**CCR4-NOT transcription complex subunit 3 (CNOT3) in Bos taurus**

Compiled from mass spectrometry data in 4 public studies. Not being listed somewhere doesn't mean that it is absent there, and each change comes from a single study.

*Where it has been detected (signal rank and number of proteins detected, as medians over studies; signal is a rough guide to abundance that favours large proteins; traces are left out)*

• 4-6 cell embryo: no. 880 of 1600 (1 study)
• granulosa cells: no. 1900 of 4100 (1 study)
• testis: no. 2000 of 4400 (1 study)
• myoblasts: no. 3200 of 4800 (1 study)